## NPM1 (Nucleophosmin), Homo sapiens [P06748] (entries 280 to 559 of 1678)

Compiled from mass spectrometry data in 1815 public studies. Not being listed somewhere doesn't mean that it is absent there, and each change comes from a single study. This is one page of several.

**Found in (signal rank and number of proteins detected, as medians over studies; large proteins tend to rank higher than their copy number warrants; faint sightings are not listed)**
iPSC-derived neurons  #56 of 6800 (6 studies, 26 to 870)
MOLM-13 cells  #48 of 4800 (4 studies, 18 to 510)
colon organoids  #40 of 3300 (3 studies, 12 to 210)
triple-negative breast cancer cells  #33 of 2300 (1 study)
Jurkat cells  #49 of 5000 (20 studies, middle half 33 to 66)
brainstem organoids  #38 of 3000 (1 study)
SCaBER cells  #51 of 5400 (1 study)
H226 cells  #39 of 3100 (1 study)
ACHN cells  #41 of 3400 (1 study)
stem cell-derived islets  #48 of 4700 (1 study)
CD34+ hematopoietic stem/progenitor cells  #60 of 7000 (1 study)
NCI-H1568 cells  #61 of 7200 (1 study)
SW48 cells  #42 of 3400 (1 study)
peripheral blood AML blasts  #54 of 5500 (1 study)
induced regulatory T cells  #43 of 3500 (1 study)
activated CD4+ T cells  #43 of 3400 (1 study)
naive pluripotent stem cells  #48 of 4300 (1 study)
THP-1 cells  #49 of 4400 (20 studies, middle half 26 to 82)
P12-ICHIKAWA cells  #43 of 3300 (1 study)
ML-2 cells  #57 of 5800 (1 study)
naive B cells  #44 of 3300 (2 studies, 43 to 44)
KBM-7 cells  #66 of 7500 (1 study)
PC-3 cells  #58 of 5800 (10 studies, middle half 38 to 180)
SNU-C5 cells  #68 of 8000 (1 study)
BT-20 cells  #60 of 6000 (2 studies, 47 to 72)
QBI-293 cells  #64 of 7000 (1 study)
CD8+ T cell clones  #41 of 2800 (1 study)
PEO1 cells  #61 of 6300 (1 study)
OVCAR-3 cells  #66 of 7300 (3 studies, 19 to 130)
SW480 and SW620 cells  #47 of 3700 (1 study)
NT2-D1 cells  #54 of 4800 (1 study)
B cells  #42 of 2900 (3 studies, 11 to 160)
adipose-derived stem cells  #44 of 3100 (1 study)
MOLT-16 cells  #46 of 3400 (1 study)
THP-1 macrophages  #45 of 3200 (11 studies, middle half 32 to 54)
aortic smooth muscle cells  #58 of 5300 (1 study)
iPSC-derived neuronal cells  #70 of 7600 (1 study)
colorectal cancer organoids  #54 of 4600 (4 studies, 18 to 120)
Huh1 cells  #62 of 5900 (2 studies, 26 to 97)
SNU-387 cells  #64 of 6300 (2 studies, 46 to 82)
A549 cells (Homo sapiens with Influenza B virus)  #59 of 5300 (1 study)
olfactory neuroepithelial cells  #44 of 2900 (1 study)
umbilical cord blood  #38 of 2200 (1 study)
CD8+ CAR-T cells  #65 of 6400 (1 study)
TEX cells  #67 of 6800 (1 study)
bone marrow mesenchymal progenitor cells  #48 of 3500 (1 study)
microglia  #70 of 7200 (1 study)
A549 cells (Homo sapiens with Severe acute respiratory syndrome coronavirus 2)  #52 of 4100 (4 studies, 36 to 92)
HPAF-II cells  #51 of 3800 (2 studies, 39 to 63)
T cells  #51 of 3700 (7 studies, 15 to 520)
head and neck squamous cell carcinoma tumor  #81 of 9200 (1 study)
NCI-H929 cells  #78 of 8500 (1 study)
A549 cells  #66 of 6100 (32 studies, middle half 43 to 110)
peripheral blood leukemia cells  #64 of 5600 (3 studies, 57 to 68)
brain endothelial cells  #79 of 8500 (1 study)
Patu-T cells  #45 of 2800 (1 study)
HFF-1 cells (Homo sapiens with Human betaherpesvirus 5)  #61 of 5100 (1 study)
SU-DIPGXIII cells  #44 of 2600 (1 study)
786-O cells  #38 of 1900 (2 studies, 37 to 38)
RPE1 cells  #47 of 3000 (6 studies, 16 to 210)
hTERT RPE-1 cells  #73 of 7100 (3 studies, 40 to 82)
retinal pigment epithelium  #73 of 7100 (1 study)
neural progenitor cells  #54 of 4000 (6 studies, 15 to 220)
ECRF24 cells  #50 of 3300 (1 study)
glioma stem cells  #73 of 7000 (3 studies, 38 to 340)
BEAS-2B cells  #44 of 2500 (3 studies, 37 to 90)
LGG275 astrocytoma cells  #64 of 5300 (1 study)
HCT-15 cells  #68 of 5900 (2 studies, 67 to 68)
neural stem cells  #81 of 8400 (2 studies, 12 to 150)
A549 cells (Homo sapiens with Simian adenovirus Y25 with Severe acute respiratory syndrome coronavirus 2)  #71 of 6400 (1 study)
A549-hACE2 cells (Homo sapiens with Severe acute respiratory syndrome coronavirus 2)  #73 of 6700 (1 study)
HBEC3-KT cells  #61 of 4600 (1 study)
TIG-3 cells  #74 of 6700 (1 study)
HFF-1 cells (Homo sapiens with Monkeypox virus)  #50 of 3000 (1 study)
SCC13 cells  #60 of 4400 (1 study)
PANC-1 and stellate cell co-culture  #43 of 2200 (1 study)
urothelial cells (Homo sapiens with BK polyomavirus)  #80 of 7500 (1 study)
urothelial cells  #80 of 7500 (1 study)
KM12C cells  #76 of 6800 (1 study)
OPM-2 cells  #84 of 8100 (1 study)
thymus  #52 of 3100 (1 study)
PeTa cells  #57 of 3700 (1 study)
alveolar type 2 epithelial cells  #48 of 2600 (1 study)
OV231 cells  #80 of 7200 (1 study)
SaOS-2 cells  #79 of 7000 (1 study)
HUVEC-CS cells  #73 of 5900 (1 study)
valve interstitial cells  #83 of 7600 (1 study)
enteroids  #76 of 6300 (1 study)
HCC827 cells  #64 of 4500 (2 studies, 26 to 100)
AML cells  #74 of 5800 (4 studies, 47 to 120)
NCI-H838 cells  #54 of 3100 (1 study)
N/TERT keratinocytes  #66 of 4700 (1 study)
memory T cells  #72 of 5500 (1 study)
tumor  #77 of 6200 (1 study)
92-1 cells  #53 of 2900 (1 study)
H292 cells  #40 of 1700 (1 study)
transplanted colon organoids  #67 of 4700 (1 study)
RERF-LC-KJ cells  #56 of 3300 (1 study)
WaGa cells (Homo sapiens with Merkel cell polyomavirus)  #64 of 4200 (1 study)
LNCaP-abl cells  #43 of 1900 (1 study)
naive T cells  #73 of 5400 (1 study)
hTERT-BJ-5ta fibroblasts  #48 of 2300 (1 study)
A549-hACE2 cells  #82 of 6700 (1 study)
renal proximal tubular epithelial cells  #87 of 7500 (1 study)
CD4+CCR6+ T cells  #71 of 5000 (1 study)
luminal progenitor cells  #77 of 5800 (1 study)
aortic endothelial cells  #79 of 6100 (2 studies, 62 to 96)
pancreatic β-like cell spheroids  #49 of 2400 (1 study)
brain organoids (Homo sapiens with Oropouche virus)  #73 of 5200 (1 study)
PEER cells  #59 of 3400 (1 study)
kidney endothelial cells  #94 of 8500 (1 study)
AGS cells  #74 of 5300 (3 studies, 73 to 94)
EGI-1 cells  #78 of 5800 (1 study)
keratinocytes  #66 of 4100 (6 studies, 28 to 210)
CHME3 cells  #63 of 3800 (1 study)
GSC456 glioblastoma stem cells  #86 of 7000 (1 study)
HUVEC  #80 of 6000 (7 studies, 37 to 100)
iPSC-derived neural cells  #94 of 8300 (1 study)
OVSAHO cells  #73 of 5000 (1 study)
renal proximal tubular epithelial cells (Homo sapiens with BK polyomavirus)  #90 of 7500 (1 study)
MD55A3 cells  #91 of 7700 (1 study)
pancreatic stellate cells  #54 of 2600 (2 studies, 53 to 54)
JJN-3 cells  #96 of 8400 (1 study)
MEG-01 cells  #90 of 7300 (2 studies, 56 to 120)
HPDE cells  #53 of 2500 (1 study)
NT2 cells  #82 of 6100 (2 studies, 32 to 130)
skeletal muscle organoids  #32 of 920 (1 study)
HaCaT cells  #51 of 2300 (10 studies, middle half 32 to 76)
AML blasts  #81 of 5800 (2 studies, 52 to 110)
WM239A cells  #91 of 7200 (1 study)
HSB-2 cells  #62 of 3300 (1 study)
ALL-SIL cells  #62 of 3300 (1 study)
HPAC cells  #53 of 2400 (3 studies, 36 to 62)
kidney tubular epithelial cells  #100 of 9200 (1 study)
vertebral bone marrow  #30 of 760 (1 study)
HFF-1 cells  #74 of 4700 (4 studies, 57 to 150)
AC16 cells (Homo sapiens with Severe acute respiratory syndrome coronavirus 2)  #72 of 4400 (1 study)
HK-2 cells (Homo sapiens with Severe acute respiratory syndrome coronavirus 2)  #72 of 4300 (1 study)
iPSC-derived podocytes  #64 of 3400 (1 study)
MKN cells  #52 of 2200 (1 study)
PL45 cells  #55 of 2500 (1 study)
A-498 cells  #81 of 5300 (2 studies, 71 to 91)
AsPC-1 cells  #70 of 4000 (3 studies, 37 to 82)
SK-OV-3 cells  #65 of 3400 (6 studies, 2 to 140)
Caki-2 cells  #51 of 2100 (2 studies, 34 to 68)
air-liquid interface bronchial epithelial cultures (Homo sapiens with Rhinovirus C)  #49 of 1900 (1 study)
WM989-A6-G3 cells  #19 of 280 (1 study)
ovarian clear cell carcinoma cells  #88 of 6100 (1 study)
OECM-1 cells  #92 of 6700 (1 study)
OV81.2 cells  #96 of 7200 (1 study)
cerebral organoids  #86 of 5700 (8 studies, middle half 38 to 170)
SCC61 cells  #66 of 3300 (1 study)
HCCLM3 cells  #88 of 5800 (1 study)
pancreatic ductal adenocarcinoma cells  #44 of 1400 (1 study)
pluripotent stem cell-derived neurons  #74 of 4100 (1 study)
HK-2 cells  #80 of 4600 (2 studies, 15 to 140)
ES-2 cells  #82 of 4800 (1 study)
articular chondrocytes  #74 of 4000 (2 studies, 66 to 83)
bone marrow leukemic blasts  #55 of 2200 (1 study)
fibroblasts (Homo sapiens with Human betaherpesvirus 5)  #98 of 6900 (1 study)
SK-N-SH cells (Homo sapiens with Severe acute respiratory syndrome coronavirus 2)  #81 of 4600 (1 study)
skin organoid epidermis  #100 of 7100 (1 study)
CFPAC-1 cells  #56 of 2200 (2 studies, 53 to 59)
iPSC-derived astrocytes  #99 of 6800 (4 studies, 62 to 150)
KMS-34 cells  #82 of 4700 (1 study)
lung endothelial cells  #110 of 8500 (1 study)
midbrain organoids  #81 of 4400 (2 studies, 60 to 100)
iPSC-derived astrocytes (Homo sapiens with JC polyomavirus)  #110 of 7600 (1 study)
THP-1 cells (Homo sapiens with Mycobacterium marinum)  #68 of 3100 (1 study)
frontal lobe  #67 of 3000 (1 study)
epidermal keratinocytes  #67 of 2900 (3 studies, 56 to 74)
U251 cells  #91 of 5400 (3 studies, 63 to 230)
trophectoderm stem cells  #68 of 3000 (1 study)
Capan-2 cells  #61 of 2400 (3 studies, 48 to 69)
peripheral blood mononuclear cells  #96 of 5900 (5 studies, 30 to 460)
RPTEC/TERT1 cells  #72 of 3300 (2 studies, 70 to 74)
pancreatic cancer cell lines  #74 of 3500 (1 study)
fibroblasts (Homo sapiens with Murine respirovirus)  #110 of 7300 (1 study)
ovarian carcinoma  #83 of 4400 (1 study)
epithelial cells  #67 of 2900 (1 study)
KM12 cells  #93 of 5500 (2 studies, 47 to 140)
ACH-3P cells  #64 of 2600 (1 study)
iPS cells  #73 of 3400 (5 studies, 33 to 120)
Hs 766T cells  #62 of 2400 (2 studies, 36 to 88)
LX-2 cells  #110 of 7300 (2 studies, 78 to 140)
patient-derived tumoroids  #100 of 6600 (1 study)
chronic lymphocytic leukemia cells  #79 of 3800 (3 studies, 21 to 100)
CHLA-266 cells  #67 of 2700 (1 study)
ovarian tumor  #110 of 7300 (3 studies, 76 to 180)
MDA-MB-415 cells  #82 of 4000 (1 study)
iPSC-derived cardiomyocytes  #88 of 4600 (8 studies, middle half 50 to 120)
DKFZ-BT66 cells  #98 of 5700 (1 study)
liver endothelial cells  #120 of 8400 (1 study)
iPSC-derived midbrain progenitor cells  #110 of 6700 (1 study)
fibroblasts (Homo sapiens with human cytomegalovirus)  #110 of 6600 (1 study)
cortical organoids  #91 of 4800 (5 studies, 35 to 460)
T2 cells  #90 of 4700 (1 study)
MRC-5 cells (Homo sapiens with Simian adenovirus Y25 with Severe acute respiratory syndrome coronavirus 2)  #100 of 5900 (1 study)
pelvis  #98 of 5400 (1 study)
NB1 cells  #120 of 8300 (2 studies, 57 to 190)
BT-474 cells  #100 of 5800 (4 studies, 39 to 360)
BPH1 cells  #54 of 1600 (1 study)
BT-549 cells  #100 of 5900 (4 studies, 38 to 270)
HFFF-TERT fibroblasts (Homo sapiens with Vaccinia virus)  #110 of 6900 (2 studies, 75 to 150)
bone marrow plasma cells  #97 of 4900 (2 studies, 55 to 140)
SUIT-2.028 cells  #58 of 1700 (1 study)
granulosa cells  #88 of 4000 (4 studies, 66 to 820)
A673 cells  #110 of 5900 (2 studies, 72 to 140)
UPMD2 cells  #80 of 3200 (1 study)
blood outgrowth endothelial cells  #130 of 8300 (1 study)
IGROV1 cells  #100 of 5200 (1 study)
kidney organoids  #89 of 3800 (2 studies, 34 to 140)
synovial fibroblasts  #92 of 4100 (2 studies, 9 to 180)
hepatic stellate cells  #120 of 6400 (1 study)
acute myeloid leukemia cells  #95 of 4300 (1 study)
HEK293A cells  #96 of 4400 (1 study)
HFFF-TERT fibroblasts  #120 of 6900 (2 studies, 79 to 160)
dermal microvascular endothelial cells  #120 of 6700 (2 studies)
DKFZ-BT40 cells  #110 of 5600 (1 study)
neuroblastoma cells  #58 of 1600 (3 studies, 21 to 100)
TT cells  #130 of 8100 (1 study)
cardiac fibroblasts  #84 of 3200 (2 studies, 81 to 86)
IMR-90 cells  #130 of 7500 (1 study)
MKL-1 cells (Homo sapiens with Merkel cell polyomavirus)  #94 of 3900 (1 study)
bronchial epithelial cells  #90 of 3600 (2 studies, 36 to 140)
vertebra bone marrow  #110 of 5400 (1 study)
embryo  #52 of 1200 (1 study)
nasal epithelium ALI culture (Homo sapiens with Severe acute respiratory syndrome coronavirus 2)  #99 of 4300 (1 study)
bone marrow  #94 of 3800 (2 studies, 38 to 150)
UMRC-2 cells  #74 of 2400 (1 study)
HD-MB03 cells  #100 of 4300 (2 studies, 37 to 160)
NUGC cells  #73 of 2200 (1 study)
endometrium  #97 of 4000 (1 study)
prostate tumor xenograft  #60 of 1500 (1 study)
intestinal epithelial cell monolayers  #120 of 5500 (1 study)
KGN cells  #100 of 4100 (3 studies, 77 to 110)
myoblasts (Homo sapiens with Zika virus)  #90 of 3300 (1 study)
ARPE-19 cells  #130 of 6600 (2 studies, 91 to 160)
choroid plexus organoids  #120 of 6300 (1 study)
CD4+ T cells  #82 of 2700 (5 studies, 47 to 250)
NCI-H23 cells  #120 of 5400 (2 studies, 110 to 120)
bone marrow mesenchymal stromal cells  #110 of 4800 (2 studies, 56 to 160)
HFE cells  #66 of 1700 (1 study)
AC16 cells  #130 of 6500 (2 studies, 100 to 160)
HPNE cells  #84 of 2600 (2 studies, 22 to 140)
cultured breast cell line  #140 of 6900 (1 study)
cardiac endothelial cells  #150 of 8400 (1 study)
iPSC-derived cardioids  #110 of 4600 (1 study)
SiHa cells (Homo sapiens with Human papillomavirus type 16)  #100 of 3900 (1 study)
HLE-B3 cells  #110 of 4600 (1 study)
nasal epithelium ALI culture  #110 of 4300 (1 study)
foreskin fibroblasts  #92 of 3000 (3 studies, 89 to 240)
pancreatic neuroendocrine neoplasm  #140 of 7000 (1 study)
MM.1S cells  #130 of 5600 (8 studies, middle half 23 to 270)
testicular peritubular cells  #86 of 2600 (2 studies, 27 to 140)
UPMM3 cells  #97 of 3200 (1 study)
MRC-5 cells  #100 of 3500 (3 studies, 74 to 130)
T24 cells  #110 of 4400 (4 studies, 63 to 190)
H441 cells  #150 of 7600 (3 studies, 11 to 230)
3D intestinal model  #57 of 1100 (1 study)
stem cell-derived cardiomyocyte aggregates  #110 of 4000 (1 study)
pancreatic duct-like organoids  #130 of 5200 (2 studies, 75 to 180)
liver sinusoidal endothelial cells  #150 of 6800 (1 study)
HFFF-TERT fibroblasts (Homo sapiens with Human betaherpesvirus 5)  #150 of 7000 (2 studies, 130 to 170)
LN-18 cells  #86 of 2300 (1 study)
CaOV3 cells  #130 of 5000 (1 study)
ABC-1 cells  #100 of 3300 (1 study)
colorectal tumor  #120 of 4000 (5 studies, 110 to 390)
dermal fibroblasts  #130 of 5300 (10 studies, middle half 80 to 170)
trophoblast stem cells  #130 of 5200 (2 studies, 110 to 150)
cardiac organoids  #130 of 5200 (2 studies, 110 to 160)
myotubes  #93 of 2500 (3 studies, 32 to 260)
stem cell-derived cerebral organoids  #140 of 5600 (1 study)
mesenchymal stem cells  #130 of 4800 (4 studies, 55 to 170)
LN-229 cells  #84 of 2000 (2 studies, 58 to 110)
NCH82 cells  #97 of 2600 (1 study)
proximal tubular epithelial cells  #150 of 6400 (1 study)
MCF7-TR cells  #69 of 1300 (1 study)
cartilage chondrocytes  #110 of 3100 (1 study)
adipose tissue mast cells  #110 of 3000 (1 study)